**WARS1 – Tryptophan--tRNA ligase, cytoplasmic in Oryctolagus cuniculus**

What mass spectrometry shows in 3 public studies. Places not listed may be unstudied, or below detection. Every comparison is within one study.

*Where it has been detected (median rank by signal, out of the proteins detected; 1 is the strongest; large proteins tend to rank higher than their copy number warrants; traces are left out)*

* heart left ventricle — rank 460 of 4300 (1 study)
* liver — rank 730 of 1100 (1 study)
* liver (Oryctolagus cuniculus with Rabbit haemorrhagic disease virus) — rank 760 of 1200 (1 study)

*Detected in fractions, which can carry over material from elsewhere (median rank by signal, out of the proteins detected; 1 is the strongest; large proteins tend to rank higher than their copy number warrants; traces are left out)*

* brain, extracellular vesicles — rank 360 of 1600 (1 study)